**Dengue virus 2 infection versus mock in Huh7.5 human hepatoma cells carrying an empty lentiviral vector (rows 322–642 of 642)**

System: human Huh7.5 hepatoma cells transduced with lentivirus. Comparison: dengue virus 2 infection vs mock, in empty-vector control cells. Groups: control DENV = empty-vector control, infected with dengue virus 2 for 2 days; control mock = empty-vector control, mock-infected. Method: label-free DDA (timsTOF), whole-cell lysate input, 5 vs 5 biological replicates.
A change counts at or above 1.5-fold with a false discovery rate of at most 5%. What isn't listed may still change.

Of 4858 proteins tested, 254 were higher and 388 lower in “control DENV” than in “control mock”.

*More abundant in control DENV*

| gene | protein id | protein name | fold | q |
| --- | --- | --- | --- | --- |
| FAHD1 | Q6P587 | Oxaloacetate tautomerase FAHD1, mitochondrial | 1.9× | 0.02 |
| LPCAT3 | Q6P1A2 | Lysophospholipid acyltransferase 5 | 1.9× | 0.04 |
| RAB5A | P20339 | Ras-related protein Rab-5A | 1.9× | 0.01 |
| BLVRB | P30043 | Flavin reductase (NADPH) | 1.9× | 0.04 |
| TES | Q9UGI8 | Testin | 1.8× | 0.03 |
| PREP | P48147 | Prolyl endopeptidase | 1.8× | 0.05 |
| ANXA5 | P08758 | Annexin A5 | 1.8× | 0.02 |
| CLIP1 | P30622 | CAP-Gly domain-containing linker protein 1 | 1.8× | 0.03 |
| SLC7A2 | P52569 | Cationic amino acid transporter 2 | 1.8× | 0.04 |
| PRDX3 | P30048 | Thioredoxin-dependent peroxide reductase, mitochondrial | 1.8× | 0.02 |
| AIFM2 | Q9BRQ8 | Ferroptosis suppressor protein 1 | 1.8× | 0.02 |
| IDE | P14735 | Insulin-degrading enzyme | 1.8× | 0.007 |
| TRAM1 | Q15629 | Translocating chain-associated membrane protein 1 | 1.8× | 0.03 |
| PSMB6 | P28072 | Proteasome subunit beta type-6 | 1.8× | 0.02 |
| HYOU1 | Q9Y4L1 | Hypoxia up-regulated protein 1 | 1.8× | 0.04 |
| ABRAXAS2 | Q15018 | BRISC complex subunit Abraxas 2 | 1.8× | 0.02 |
| SRPRA | P08240 | Signal recognition particle receptor subunit alpha | 1.8× | 0.02 |
| EIF1AX/EIF1AY | P47813 | Eukaryotic translation initiation factor 1A, X-chromosomal | 1.8× | 0.02 |
| STAT1 | P42224 | Signal transducer and activator of transcription 1-alpha/beta | 1.8× | 0.05 |
| STAT3 | P40763 | Signal transducer and activator of transcription 3 | 1.7× | 0.05 |
| PMM2 | O15305 | Phosphomannomutase 2 | 1.7× | 0.02 |
| MTHFD2 | P13995 | Bifunctional methylenetetrahydrofolate dehydrogenase/cyclohydrolase, mitochondrial | 1.7× | 0.05 |
| RHOB | P62745 | Rho-related GTP-binding protein RhoB | 1.7× | 0.02 |
| SRP9 | P49458 | Signal recognition particle 9 kDa protein | 1.7× | 0.01 |
| GPX1 | P07203 | Glutathione peroxidase 1 | 1.7× | 0.009 |
| HM13 | Q8TCT9 | Signal peptide peptidase | 1.7× | 0.03 |
| RRAGC/RRAGD | Q9HB90 | Ras-related GTP-binding protein C | 1.7× | 0.03 |
| HSP90B1 | P14625 | Endoplasmin | 1.7× | 0.03 |
| TMEM192 | Q8IY95 | Transmembrane protein 192 | 1.7× | 0.04 |
| TUBB | P07437 | Tubulin beta chain | 1.7× | 0.03 |
| GSDMD | P57764 | Gasdermin-D | 1.7× | 0.05 |
| UBFD1 | O14562 | Ubiquitin domain-containing protein UBFD1 | 1.7× | 0.02 |
| RIDA | P52758 | 2-iminobutanoate/2-iminopropanoate deaminase | 1.7× | 0.01 |
| AP1S1 | P61966 | AP-1 complex subunit sigma-1A | 1.7× | 0.01 |
| SEC61A1 | P61619 | Protein transport protein Sec61 subunit alpha isoform 1 | 1.7× | 0.04 |
| CIRBP | Q14011 | Cold-inducible RNA-binding protein | 1.7× | 0.02 |
| CCS | O14618 | Copper chaperone for superoxide dismutase | 1.7× | 0.01 |
| PDLIM1 | O00151 | PDZ and LIM domain protein 1 | 1.7× | 0.04 |
| GK/GK3 | P32189 | Glycerol kinase | 1.7× | 0.04 |
| RPS19 | P39019 | Small ribosomal subunit protein eS19 | 1.7× | 0.03 |
| RPL35A | P18077 | Large ribosomal subunit protein eL33 | 1.7× | 0.01 |
| NCL | P19338 | Nucleolin | 1.7× | 0.02 |
| PPP3R1 | P63098 | Calcineurin subunit B type 1 | 1.7× | 0.03 |
| TM9SF1 | O15321 | Transmembrane 9 superfamily member 1 | 1.7× | 0.02 |
| EIF2S2 | P20042 | Eukaryotic translation initiation factor 2 subunit 2 | 1.7× | 0.01 |
| VCL | P18206 | Vinculin | 1.7× | 0.05 |
| RPL13 | P26373 | Large ribosomal subunit protein eL13 | 1.7× | 0.01 |
| IGF2BP3 | O00425 | Insulin-like growth factor 2 mRNA-binding protein 3 | 1.7× | 0.05 |
| RPSA | P08865 | Small ribosomal subunit protein uS2 | 1.7× | 0.01 |
| RAB2A | P61019 | Ras-related protein Rab-2A | 1.7× | 0.03 |
| STMN1 | P16949 | Stathmin | 1.7× | 0.01 |
| AKR1A1 | P14550 | Aldo-keto reductase family 1 member A1 | 1.7× | 0.03 |
| SF3B6 | Q9Y3B4 | Splicing factor 3B subunit 6 | 1.7× | 0.02 |
| WASF2 | Q9Y6W5 | Actin-binding protein WASF2 | 1.7× | 0.05 |
| REXO2 | Q9Y3B8 | Oligoribonuclease, mitochondrial | 1.7× | 0.03 |
| TRAPPC3 | O43617 | Trafficking protein particle complex subunit 3 | 1.7× | 0.03 |
| AARS1 | P49588 | Alanine--tRNA ligase, cytoplasmic | 1.7× | 0.04 |
| EIF3F | O00303 | Eukaryotic translation initiation factor 3 subunit F | 1.7× | 0.01 |
| TPM3 | P06753 | Tropomyosin alpha-3 chain | 1.7× | 0.02 |
| RAB18 | Q9NP72 | Ras-related protein Rab-18 | 1.7× | 0.02 |
| FLNB | O75369 | Filamin-B | 1.7× | 0.05 |
| PSMB3 | P49720 | Proteasome subunit beta type-3 | 1.7× | 0.03 |
| PLIN3 | O60664 | Perilipin-3 | 1.6× | 0.03 |
| DNAJB1 | P25685 | DnaJ homolog subfamily B member 1 | 1.6× | 0.04 |
| TXNL1 | O43396 | Thioredoxin-like protein 1 | 1.6× | 0.05 |
| HDHD2 | Q9H0R4 | Haloacid dehalogenase-like hydrolase domain-containing protein 2 | 1.6× | 0.04 |
| ENO1 | P06733 | Alpha-enolase | 1.6× | 0.02 |
| ECI1 | P42126 | Enoyl-CoA delta isomerase 1, mitochondrial | 1.6× | 0.05 |
| TATDN1 | Q6P1N9 | Deoxyribonuclease TATDN1 | 1.6× | 0.03 |
| TXNRD1 | Q16881 | Thioredoxin reductase 1, cytoplasmic | 1.6× | 0.03 |
| PGLS | O95336 | 6-phosphogluconolactonase | 1.6× | 0.05 |
| DNPEP | Q9ULA0 | Aspartyl aminopeptidase | 1.6× | 0.03 |
| PSMD12 | O00232 | 26S proteasome non-ATPase regulatory subunit 12 | 1.6× | 0.04 |
| PPP3CA | Q08209 | Protein phosphatase 3 catalytic subunit alpha | 1.6× | 0.03 |
| SEC23IP | Q9Y6Y8 | SEC23-interacting protein | 1.6× | 0.05 |
| DDAH2 | O95865 | Putative hydrolase DDAH2 | 1.6× | 0.006 |
| ETF1 | P62495 | Eukaryotic peptide chain release factor subunit 1 | 1.6× | 0.03 |
| EZR | P15311 | Ezrin | 1.6× | 0.03 |
| RBBP9 | O75884 | Serine hydrolase RBBP9 | 1.6× | 0.03 |
| ACAP1 | Q15027 | Arf-GAP with coiled-coil, ANK repeat and PH domain-containing protein 1 | 1.6× | 0.02 |
| PPIH | O43447 | Peptidyl-prolyl cis-trans isomerase H | 1.6× | 0.04 |
| PSMA5 | P28066 | Proteasome subunit alpha type-5 | 1.6× | 0.03 |
| AKR7A2 | O43488 | Aflatoxin B1 aldehyde reductase member 2 | 1.6× | 0.03 |
| RDX | P35241 | Radixin | 1.6× | 0.01 |
| RPL11 | P62913 | Large ribosomal subunit protein uL5 | 1.6× | 0.02 |
| POLR1C | O15160 | DNA-directed RNA polymerases I and III subunit RPAC1 | 1.6× | 0.04 |
| BCL2L13 | Q9BXK5 | Bcl-2-like protein 13 | 1.6× | 0.04 |
| PEPD | P12955 | Xaa-Pro dipeptidase | 1.6× | 0.04 |
| STAG2 | Q8N3U4 | Cohesin subunit SA-2 | 1.6× | 0.03 |
| LACTB2 | Q53H82 | Endoribonuclease LACTB2 | 1.6× | 0.02 |
| RAB6A | P20340 | Ras-related protein Rab-6A | 1.6× | 0.04 |
| ACTG1 | P63261 | Actin, cytoplasmic 2 | 1.6× | 0.03 |
| PRRC1 | Q96M27 | Protein PRRC1 | 1.5× | 0.03 |
| RPS16 | P62249 | Small ribosomal subunit protein uS9 | 1.5× | 0.02 |
| CFL1 | P23528 | Cofilin-1 | 1.5× | 0.05 |
| QTRT2 | Q9H974 | Queuine tRNA-ribosyltransferase accessory subunit 2 | 1.5× | 0.05 |
| RPLP0/RPLP0P6 | P05388 | Large ribosomal subunit protein uL10 | 1.5× | 0.04 |
| COASY | Q13057 | Bifunctional coenzyme A synthase | 1.5× | 0.02 |
| RPLP2 | P05387 | Large ribosomal subunit protein P2 | 1.5× | 0.03 |
| OLA1 | Q9NTK5 | Obg-like ATPase 1 | 1.5× | 0.05 |
| PSMA7 | O14818 | Proteasome subunit alpha type-7 | 1.5× | 0.05 |
| LDHA | P00338 | L-lactate dehydrogenase A chain | 1.5× | 0.04 |

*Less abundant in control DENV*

| gene | protein id | description | fold | q |
| --- | --- | --- | --- | --- |
| SLC27A3 | Q5K4L6 | Long-chain fatty acid transport protein 3 | 2.6× | 0.03 |
| RING1 | Q06587 | E3 ubiquitin-protein ligase RING1 | 2.6× | 0.05 |
| CTNNAL1 | Q9UBT7 | Alpha-catulin | 2.6× | 0.003 |
| JPT1 | Q9UK76 | Jupiter microtubule associated homolog 1 | 2.6× | 0.002 |
| SLC35D2 | Q76EJ3 | Nucleotide sugar transporter SLC35D2 | 2.6× | 0.005 |
| WDR75 | Q8IWA0 | WD repeat-containing protein 75 | 2.6× | 0.01 |
| SEMA4G | Q9NTN9 | Semaphorin-4G | 2.6× | 0.01 |
| RAF1 | P04049 | RAF proto-oncogene serine/threonine-protein kinase | 2.6× | 0.02 |
| HIGD2A | Q9BW72 | HIG1 domain family member 2A, mitochondrial | 2.6× | 0.02 |
| SLC39A7 | Q92504 | Zinc transporter SLC39A7 | 2.6× | 0.01 |
| GLTPD2 | A6NH11 | Glycolipid transfer protein domain-containing protein 2 | 2.6× | 0.01 |
| TLE3 | Q04726 | Transducin-like enhancer protein 3 | 2.6× | 0.006 |
| SUDS3 | Q9H7L9 | Sin3 histone deacetylase corepressor complex component SDS3 | 2.6× | 0.003 |
| CHAMP1 | Q96JM3 | Chromosome alignment-maintaining phosphoprotein 1 | 2.6× | 0.04 |
| ELOVL2 | Q9NXB9 | Very long chain fatty acid elongase 2 | 2.6× | 0.05 |
| KDM6A | O15550 | Lysine-specific demethylase 6A | 2.5× | 0.03 |
| NAGA | P17050 | Alpha-N-acetylgalactosaminidase | 2.5× | 0.002 |
| TMEM43 | Q9BTV4 | Transmembrane protein 43 | 2.5× | 0.004 |
| ERLIN2 | O94905 | Erlin-2 | 2.5× | 0.009 |
| YEATS4 | O95619 | YEATS domain-containing protein 4 | 2.5× | 0.003 |
| POGLUT2 | Q6UW63 | Protein O-glucosyltransferase 2 | 2.5× | 0.01 |
| SENP3 | Q9H4L4 | Sentrin-specific protease 3 | 2.5× | 0.02 |
| GUCY2C | P25092 | Guanylyl cyclase C | 2.5× | 0.01 |
| PARD3 | Q8TEW0 | Partitioning defective 3 homolog | 2.5× | 0.005 |
| ITGB5 | P18084 | Integrin beta-5 | 2.4× | 0.005 |
| PLOD3 | O60568 | Multifunctional procollagen lysine hydroxylase and glycosyltransferase LH3 | 2.4× | 0.006 |
| MACO1 | Q8N5G2 | Macoilin | 2.4× | 0.006 |
| RPUSD2 | Q8IZ73 | Pseudouridylate synthase RPUSD2 | 2.4× | 0.03 |
| HSBP1 | O75506 | Heat shock factor-binding protein 1 | 2.4× | 0.005 |
| SMAP2 | Q8WU79 | Stromal membrane-associated protein 2 | 2.4× | 0.04 |
| NOL11 | Q9H8H0 | Nucleolar protein 11 | 2.4× | 0.01 |
| GLG1 | Q92896 | Golgi apparatus protein 1 | 2.4× | 0.005 |
| MT-CO1 | P00395 | Cytochrome c oxidase subunit 1 | 2.4× | 0.04 |
| ZC3H14 | Q6PJT7 | Zinc finger CCCH domain-containing protein 14 | 2.4× | 0.006 |
| NCAPH2 | Q6IBW4 | Condensin-2 complex subunit H2 | 2.4× | 0.04 |
| RHOT1 | Q8IXI2 | Mitochondrial Rho GTPase 1 | 2.3× | 0.02 |
| SLC6A6 | P31641 | Sodium- and chloride-dependent taurine transporter | 2.3× | 0.01 |
| NGDN | Q8NEJ9 | Neuroguidin | 2.3× | 0.05 |
| TOR1AIP2 | Q8NFQ8 | Torsin-1A-interacting protein 2 | 2.3× | 0.007 |
| CYBA | P13498 | Cytochrome b-245 light chain | 2.3× | 0.04 |
| DNAJB14 | Q8TBM8 | DnaJ homolog subfamily B member 14 | 2.3× | 0.03 |
| IRF2BP2 | Q7Z5L9 | Interferon regulatory factor 2-binding protein 2 | 2.3× | 0.05 |
| PLOD2 | O00469 | Procollagen-lysine,2-oxoglutarate 5-dioxygenase 2 | 2.3× | 0.009 |
| PHYH | O14832 | Phytanoyl-CoA dioxygenase, peroxisomal | 2.3× | 0.01 |
| SOAT1 | P35610 | Sterol O-acyltransferase 1 | 2.3× | 0.009 |
| ZMYM3 | Q14202 | Zinc finger MYM-type protein 3 | 2.3× | 0.03 |
| GPX7 | Q96SL4 | Glutathione peroxidase 7 | 2.2× | 0.01 |
| STIM1 | Q13586 | Stromal interaction molecule 1 | 2.2× | 0.04 |
| ARHGEF7 | Q14155 | Rho guanine nucleotide exchange factor 7 | 2.2× | 0.02 |
| EDEM3 | Q9BZQ6 | ER degradation-enhancing alpha-mannosidase-like protein 3 | 2.2× | 0.009 |
| TACC3 | Q9Y6A5 | Transforming acidic coiled-coil-containing protein 3 | 2.2× | 0.04 |
| ST3GAL6 | Q9Y274 | Type 2 lactosamine alpha-2,3-sialyltransferase | 2.2× | 0.05 |
| ANO10 | Q9NW15 | Anoctamin-10 | 2.2× | 0.04 |
| ASGR2 | P07307 | Asialoglycoprotein receptor 2 | 2.2× | 0.02 |
| MED10 | Q9BTT4 | Mediator of RNA polymerase II transcription subunit 10 | 2.2× | 0.009 |
| FKBP7 | Q9Y680 | Peptidyl-prolyl cis-trans isomerase FKBP7 | 2.2× | 0.03 |
| NCAPD3 | P42695 | Condensin-2 complex subunit D3 | 2.2× | 0.02 |
| TMEM165 | Q9HC07 | Putative divalent cation/proton antiporter TMEM165 | 2.2× | 0.004 |
| SCRIB | Q14160 | Protein scribble homolog | 2.2× | 0.005 |
| SUZ12 | Q15022 | Polycomb protein SUZ12 | 2.2× | 0.04 |
| NENF | Q9UMX5 | Neudesin | 2.2× | 0.006 |
| AHCTF1 | Q8WYP5 | Protein ELYS | 2.2× | 0.05 |
| DIPK1A | Q5T7M9 | Divergent protein kinase domain 1A | 2.2× | 0.05 |
| CCDC86 | Q9H6F5 | Coiled-coil domain-containing protein 86 | 2.2× | 0.04 |
| ERLIN1 | O75477 | Erlin-1 | 2.2× | 0.006 |
| FDFT1 | P37268 | Squalene synthase | 2.2× | 0.04 |
| SNX14 | Q9Y5W7 | Sorting nexin-14 | 2.2× | 0.03 |
| WAC | Q9BTA9 | WW domain-containing adapter protein with coiled-coil | 2.1× | 0.03 |
| ERBIN | Q96RT1 | Erbin | 2.1× | 0.01 |
| MINPP1 | Q9UNW1 | Multiple inositol polyphosphate phosphatase 1 | 2.1× | 0.05 |
| ARID1A | O14497 | AT-rich interactive domain-containing protein 1A | 2.1× | 0.009 |
| NOP53 | Q9NZM5 | Ribosome biogenesis protein NOP53 | 2.1× | 0.01 |
| SBF1 | O95248 | Myotubularin-related protein 5 | 2.1× | 0.03 |
| LGMN | Q99538 | Legumain | 2.1× | 0.02 |
| CLK3 | P49761 | Dual specificity protein kinase CLK3 | 2.1× | 0.04 |
| MED12 | Q93074 | Mediator of RNA polymerase II transcription subunit 12 | 2.1× | 0.03 |
| PIK3R4 | Q99570 | Phosphoinositide 3-kinase regulatory subunit 4 | 2.1× | 0.002 |
| PBXIP1 | Q96AQ6 | Pre-B-cell leukemia transcription factor-interacting protein 1 | 2.1× | 0.01 |
| IGSF1 | Q8N6C5 | Immunoglobulin superfamily member 1 | 2.1× | 0.01 |
| PHLDB2 | Q86SQ0 | Pleckstrin homology-like domain family B member 2 | 2.1× | 0.02 |
| FUCA2 | Q9BTY2 | Plasma alpha-L-fucosidase | 2.1× | 0.03 |
| GNL2 | Q13823 | Nucleolar GTP-binding protein 2 | 2.1× | 0.004 |
| NOL10 | Q9BSC4 | Nucleolar protein 10 | 2.1× | 0.02 |
| QPCTL | Q9NXS2 | Glutaminyl-peptide cyclotransferase-like protein | 2.1× | 0.02 |
| RACGAP1 | Q9H0H5 | Rac GTPase-activating protein 1 | 2.1× | 0.03 |
| BICD2 | Q8TD16 | Protein bicaudal D homolog 2 | 2× | 0.04 |
| KIF2C | Q99661 | Kinesin-like protein KIF2C | 2× | 0.01 |
| ITPR1 | Q14643 | Inositol 1,4,5-trisphosphate-gated calcium channel ITPR1 | 2× | 0.05 |
| C5orf22 | Q49AR2 | UPF0489 protein C5orf22 | 2× | 0.02 |
| POLD1 | P28340 | DNA polymerase delta catalytic subunit | 2× | 0.01 |
| ADCY9 | O60503 | Adenylate cyclase type 9 | 2× | 0.01 |
| NAF1 | Q96HR8 | H/ACA ribonucleoprotein complex non-core subunit NAF1 | 2× | 0.04 |
| RIOX1 | Q9H6W3 | Ribosomal oxygenase 1 | 2× | 0.04 |
| SUMF2 | Q8NBJ7 | Inactive C-alpha-formylglycine-generating enzyme 2 | 2× | 0.01 |
| TMPPE | Q6ZT21 | Transmembrane protein with metallophosphoesterase domain | 2× | 0.01 |
| KPNA2 | P52292 | Importin subunit alpha-1 | 2× | 0.005 |
| DNMT1 | P26358 | DNA (cytosine-5)-methyltransferase 1 | 2× | 0.006 |
| HIGD1A | Q9Y241 | HIG1 domain family member 1A, mitochondrial | 2× | 0.02 |
| NAGLU | P54802 | Alpha-N-acetylglucosaminidase | 2× | 0.03 |
| CKS2 | P33552 | Cyclin-dependent kinases regulatory subunit 2 | 2× | 0.04 |
| MTA1 | Q13330 | Metastasis-associated protein MTA1 | 2× | 0.01 |
| TMA16 | Q96EY4 | Translation machinery-associated protein 16 | 2× | 0.02 |
| MED14 | O60244 | Mediator of RNA polymerase II transcription subunit 14 | 2× | 0.02 |
| MAZ | P56270 | Myc-associated zinc finger protein | 2× | 0.02 |
| C2orf49 | Q9BVC5 | Ashwin | 2× | 0.03 |
| PLXNA1 | Q9UIW2 | Plexin-A1 | 2× | 0.03 |
| DNAJC25 | Q9H1X3 | DnaJ homolog subfamily C member 25 | 1.9× | 0.03 |
| TRPC4AP | Q8TEL6 | Short transient receptor potential channel 4-associated protein | 1.9× | 0.04 |
| ADGRL2 | O95490 | Adhesion G protein-coupled receptor L2 | 1.9× | 0.02 |
| TAF10 | Q12962 | Transcription initiation factor TFIID subunit 10 | 1.9× | 0.04 |
| POGLUT3 | Q7Z4H8 | Protein O-glucosyltransferase 3 | 1.9× | 0.04 |
| INTS7 | Q9NVH2 | Integrator complex subunit 7 | 1.9× | 0.02 |
| ARID1B | Q8NFD5 | AT-rich interactive domain-containing protein 1B | 1.9× | 0.04 |
| JAG1 | P78504 | Protein jagged-1 | 1.9× | 0.03 |
| CTSC | P53634 | Dipeptidyl peptidase 1 | 1.9× | 0.01 |
| AATF | Q9NY61 | Protein AATF | 1.9× | 0.05 |
| CCNB1 | P14635 | G2/mitotic-specific cyclin-B1 | 1.9× | 0.04 |
| DMAC2 | Q9NW81 | Distal membrane-arm assembly complex protein 2 | 1.9× | 0.02 |
| HEXA | P06865 | Beta-hexosaminidase subunit alpha | 1.9× | 0.02 |
| FN1 | P02751 | Fibronectin | 1.9× | 0.03 |
| B4GAT1 | O43505 | Beta-1,4-glucuronyltransferase 1 | 1.9× | 0.04 |
| POFUT1 | Q9H488 | GDP-fucose protein O-fucosyltransferase 1 | 1.9× | 0.03 |
| MZT2B/MZT2A | Q6NZ67 | Mitotic-spindle organizing protein 2B | 1.9× | 0.03 |
| RIF1 | Q5UIP0 | Telomere-associated protein RIF1 | 1.9× | 0.03 |
| TMTC3 | Q6ZXV5 | Protein O-mannosyl-transferase TMTC3 | 1.9× | 0.02 |
| ERC1 | Q8IUD2 | ELKS/Rab6-interacting/CAST family member 1 | 1.9× | 0.02 |
| ASPH | Q12797 | Aspartyl/asparaginyl beta-hydroxylase | 1.9× | 0.03 |
| HEATR1 | Q9H583 | HEAT repeat-containing protein 1 | 1.9× | 0.04 |
| NIPBL | Q6KC79 | Nipped-B-like protein | 1.9× | 0.03 |
| GLYR1 | Q49A26 | Cytokine-like nuclear factor N-PAC | 1.9× | 0.04 |
| UTP20 | O75691 | Small subunit processome component 20 homolog | 1.9× | 0.04 |
| EIF2AK2 | P19525 | Interferon-induced, double-stranded RNA-activated protein kinase | 1.8× | 0.04 |
| KIF4A | O95239 | Chromosome-associated kinesin KIF4A | 1.8× | 0.04 |
| BEND3 | Q5T5X7 | BEN domain-containing protein 3 | 1.8× | 0.03 |
| HAUS1 | Q96CS2 | HAUS augmin-like complex subunit 1 | 1.8× | 0.04 |
| CNPY3 | Q9BT09 | Protein canopy homolog 3 | 1.8× | 0.02 |
| PRIM2 | P49643 | DNA primase large subunit | 1.8× | 0.02 |
| GLUL | P15104 | Glutamine synthetase | 1.8× | 0.04 |
| RBM6 | P78332 | RNA-binding protein 6 | 1.8× | 0.01 |
| FKBP9 | O95302 | Peptidyl-prolyl cis-trans isomerase FKBP9 | 1.8× | 0.04 |
| RAC3 | P60763 | Ras-related C3 botulinum toxin substrate 3 | 1.8× | 0.04 |
| B4GALT7 | Q9UBV7 | Beta-1,4-galactosyltransferase 7 | 1.8× | 0.05 |
| P3H1 | Q32P28 | Prolyl 3-hydroxylase 1 | 1.8× | 0.03 |
| MORF4L1 | Q9UBU8 | Mortality factor 4-like protein 1 | 1.8× | 0.007 |
| PEX14 | O75381 | Peroxisomal membrane protein PEX14 | 1.8× | 0.04 |
| B3GAT3 | O94766 | Galactosylgalactosylxylosylprotein 3-beta-glucuronosyltransferase 3 | 1.8× | 0.04 |
| INSR | P06213 | Insulin receptor | 1.8× | 0.04 |
| TCAF1 | Q9Y4C2 | TRPM8 channel-associated factor 1 | 1.8× | 0.04 |
| RBM33 | Q96EV2 | RNA-binding protein 33 | 1.8× | 0.03 |
| RAB11FIP1 | Q6WKZ4 | Rab11 family-interacting protein 1 | 1.8× | 0.02 |
| NRCAM | Q92823 | Neuronal cell adhesion molecule | 1.8× | 0.05 |
| CPQ | Q9Y646 | Carboxypeptidase Q | 1.8× | 0.05 |
| CMIP | Q8IY22 | C-Maf-inducing protein | 1.8× | 0.04 |
| PACSIN3 | Q9UKS6 | Protein kinase C and casein kinase substrate in neurons protein 3 | 1.8× | 0.01 |
| RFC3 | P40938 | Replication factor C subunit 3 | 1.8× | 0.03 |
| FKBP11 | Q9NYL4 | Peptidyl-prolyl cis-trans isomerase FKBP11 | 1.7× | 0.05 |
| GXYLT1 | Q4G148 | Glucoside xylosyltransferase 1 | 1.7× | 0.02 |
| EPB41L5 | Q9HCM4 | Band 4.1-like protein 5 | 1.7× | 0.01 |
| GATAD2B | Q8WXI9 | Transcriptional repressor p66-beta | 1.7× | 0.02 |
| TAF9 | Q16594 | Transcription initiation factor TFIID subunit 9 | 1.7× | 0.03 |
| PIGT | Q969N2 | GPI-anchor transamidase component PIGT | 1.7× | 0.03 |
| KLHL7 | Q8IXQ5 | Kelch-like protein 7 | 1.7× | 0.03 |
| MED1 | Q15648 | Mediator of RNA polymerase II transcription subunit 1 | 1.7× | 0.02 |
| CUX1 | P39880 | Homeobox protein cut-like 1 | 1.7× | 0.03 |
| USP10 | Q14694 | Ubiquitin carboxyl-terminal hydrolase 10 | 1.7× | 0.03 |
| PIGK | Q92643 | GPI-anchor transamidase | 1.7× | 0.04 |
| NDUFA2 | O43678 | NADH dehydrogenase [ubiquinone] 1 alpha subcomplex subunit 2 | 1.7× | 0.05 |
| ACIN1 | Q9UKV3 | Apoptotic chromatin condensation inducer in the nucleus | 1.7× | 0.03 |
| TRIP12 | Q14669 | E3 ubiquitin-protein ligase TRIP12 | 1.7× | 0.03 |
| PTPRK | Q15262 | Receptor-type tyrosine-protein phosphatase kappa | 1.7× | 0.008 |
| CHD4 | Q14839 | Chromodomain-helicase-DNA-binding protein 4 | 1.7× | 0.01 |
| FOXK2 | Q01167 | Forkhead box protein K2 | 1.7× | 0.04 |
| NUP153 | P49790 | Nuclear pore complex protein Nup153 | 1.7× | 0.04 |
| TAF6 | P49848 | Transcription initiation factor TFIID subunit 6 | 1.7× | 0.02 |
| GTF3C1 | Q12789 | General transcription factor 3C polypeptide 1 | 1.7× | 0.04 |
| ATP2C1 | P98194 | Calcium-transporting ATPase type 2C member 1 | 1.7× | 0.04 |
| RCN2 | Q14257 | Reticulocalbin-2 | 1.7× | 0.05 |
| CPVL | Q9H3G5 | Probable serine carboxypeptidase CPVL | 1.7× | 0.04 |
| P4HA2 | O15460 | Prolyl 4-hydroxylase subunit alpha-2 | 1.7× | 0.04 |
| IGF2R | P11717 | Cation-independent mannose-6-phosphate receptor | 1.7× | 0.03 |
| PRCP | P42785 | Lysosomal Pro-X carboxypeptidase | 1.7× | 0.05 |
| PDS5B | Q9NTI5 | Sister chromatid cohesion protein PDS5 homolog B | 1.7× | 0.02 |
| PIGS | Q96S52 | GPI-anchor transamidase component PIGS | 1.7× | 0.03 |
| MPHOSPH10 | O00566 | U3 small nucleolar ribonucleoprotein protein MPP10 | 1.7× | 0.03 |
| SETX | Q7Z333 | Probable helicase senataxin | 1.7× | 0.04 |
| HEXB | P07686 | Beta-hexosaminidase subunit beta | 1.7× | 0.05 |
| ELOVL5 | Q9NYP7 | Very long chain fatty acid elongase 5 | 1.7× | 0.01 |
| PPFIBP1 | Q86W92 | Liprin-beta-1 | 1.7× | 0.01 |
| TCF25 | Q9BQ70 | Ribosome quality control complex subunit TCF25 | 1.7× | 0.04 |
| RMND5A | Q9H871 | E3 ubiquitin-protein transferase RMND5A | 1.7× | 0.04 |
| SLC44A1 | Q8WWI5 | Choline transporter-like protein 1 | 1.7× | 0.03 |
| ANK3 | Q12955 | Ankyrin-3 | 1.7× | 0.05 |
| NDUFA6 | P56556 | NADH dehydrogenase [ubiquinone] 1 alpha subcomplex subunit 6 | 1.6× | 0.01 |
| GTPBP10 | A4D1E9 | GTP-binding protein 10 | 1.6× | 0.04 |
| POLDIP3 | Q9BY77 | Polymerase delta-interacting protein 3 | 1.6× | 0.02 |
| DPY30 | Q9C005 | Protein dpy-30 homolog | 1.6× | 0.02 |
| SMARCA4 | P51532 | SWI/SNF-related matrix-associated actin-dependent regulator of chromatin subfamily A member 4 | 1.6× | 0.04 |
| PI4KB | Q9UBF8 | Phosphatidylinositol 4-kinase beta | 1.6× | 0.03 |
| BRD3 | Q15059 | Bromodomain-containing protein 3 | 1.6× | 0.05 |
| PON2 | Q15165 | Serum paraoxonase/arylesterase 2 | 1.6× | 0.04 |
| ATP6V0A1 | Q93050 | V-type proton ATPase 116 kDa subunit a 1 | 1.6× | 0.03 |
| PWP1 | Q13610 | Periodic tryptophan protein 1 homolog | 1.6× | 0.02 |
| PLA2G12B | Q9BX93 | Group XIIB secretory phospholipase A2-like protein | 1.6× | 0.02 |
| POLR2A | P24928 | DNA-directed RNA polymerase II subunit RPB1 | 1.6× | 0.03 |
| ERGIC3 | Q9Y282 | Endoplasmic reticulum-Golgi intermediate compartment protein 3 | 1.6× | 0.05 |
| NDUFV1 | P49821 | NADH dehydrogenase [ubiquinone] flavoprotein 1, mitochondrial | 1.6× | 0.05 |
| SPCS2 | Q15005 | Signal peptidase complex subunit 2 | 1.6× | 0.02 |
| BRCC3 | P46736 | Lys-63-specific deubiquitinase BRCC36 | 1.6× | 0.04 |
| EBP | Q15125 | 3-beta-hydroxysteroid-Delta(8),Delta(7)-isomerase | 1.6× | 0.03 |
| RFC5 | P40937 | Replication factor C subunit 5 | 1.6× | 0.04 |
| TMEM205 | Q6UW68 | Transmembrane protein 205 | 1.6× | 0.04 |
| PHF3 | Q92576 | PHD finger protein 3 | 1.6× | 0.05 |
| ZC3HC1 | Q86WB0 | Zinc finger C3HC-type protein 1 | 1.6× | 0.05 |
| MAN1B1 | Q9UKM7 | Endoplasmic reticulum mannosyl-oligosaccharide 1,2-alpha-mannosidase | 1.6× | 0.02 |
| BRD8 | Q9H0E9 | Bromodomain-containing protein 8 | 1.6× | 0.04 |
| PI4KA | P42356 | Phosphatidylinositol 4-kinase alpha | 1.5× | 0.03 |
| RCOR1 | Q9UKL0 | REST corepressor 1 | 1.5× | 0.04 |
| ZC3H18 | Q86VM9 | Zinc finger CCCH domain-containing protein 18 | 1.5× | 0.05 |
| SIN3A | Q96ST3 | Paired amphipathic helix protein Sin3a | 1.5× | 0.04 |